# Trypanosoma cruzi mpx thioredoxin-dependent peroxiredoxin

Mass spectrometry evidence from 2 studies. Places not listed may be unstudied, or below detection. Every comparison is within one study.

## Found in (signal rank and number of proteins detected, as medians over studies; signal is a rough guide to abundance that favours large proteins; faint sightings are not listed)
cultured cells (Trypanosoma cruzi with Rattus norvegicus) | no. 36 of 3100 (1 study)
cultured cells | no. 110 of 3200 (1 study)
cultured cells | no. 760 of 1900 (1 study)

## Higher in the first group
Trypanosoma cruzi Sylvio X10 amastigotes purified from infected H9-C2 cardiomyocyte cultures vs Trypanosoma cruzi Sylvio X10 epimastigotes from axenic culture | amastigotes vs epimastigotes | 1.7× (n=4)
Trypanosoma cruzi Sylvio X10 cell culture-derived trypomastigotes from infected H9-C2 cardiomyocyte cultures vs Trypanosoma cruzi Sylvio X10 epimastigotes from axenic culture | cell-derived trypomastigotes vs epimastigotes | 1.7× (n=4)